Title: Toxoplasma gondii TGGT1_222860 Eukaryotic translation initiation factor 3 subunit B

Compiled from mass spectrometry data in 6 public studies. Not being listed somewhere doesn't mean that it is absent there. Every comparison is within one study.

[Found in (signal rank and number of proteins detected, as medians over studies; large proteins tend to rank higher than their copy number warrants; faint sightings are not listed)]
tachyzoites  rank 270 of 4400 (3 studies, 250 to 330)
cultured cells  rank 220 of 2600 (1 study)

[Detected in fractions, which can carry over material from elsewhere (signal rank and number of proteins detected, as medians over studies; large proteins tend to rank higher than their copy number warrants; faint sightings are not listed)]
tachyzoites, cytoskeleton  rank 160 of 980 (1 study)

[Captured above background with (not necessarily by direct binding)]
SDHB-HA pull-down vs QCR2-HA pull-down [anti-HA immunoprecipitations from Toxoplasma gondii tachyzoites]: 4.1× (n=4)